Glycine-rich protein family (MJE4.15) in Arabidopsis thaliana

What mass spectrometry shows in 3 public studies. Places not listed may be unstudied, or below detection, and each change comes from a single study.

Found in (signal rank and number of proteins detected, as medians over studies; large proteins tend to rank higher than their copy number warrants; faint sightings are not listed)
seed	#240 of 4600 (2 studies, 180 to 300)

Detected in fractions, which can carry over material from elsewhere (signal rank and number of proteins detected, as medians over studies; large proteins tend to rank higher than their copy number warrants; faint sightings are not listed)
seed, polysomes	#160 of 5300 (1 study)
seed, monosomes	#340 of 6300 (1 study)

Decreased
seeds of Arabidopsis thaliana Col-0; 26 h vs 6 h after imbibition: 2.6× (n=3)
seeds of Arabidopsis thaliana Col-0; 48 h vs 26 h after imbibition: 18× (n=3)
seeds of Arabidopsis thaliana accession Col-0; imbibed (48 h) vs freshly harvested seeds, polysomal fraction: 4.7× (n=3)
seeds of Arabidopsis thaliana accession Cvi-0; imbibed (48 h) vs after-ripened seeds, monosomal fraction: 6× (n=3)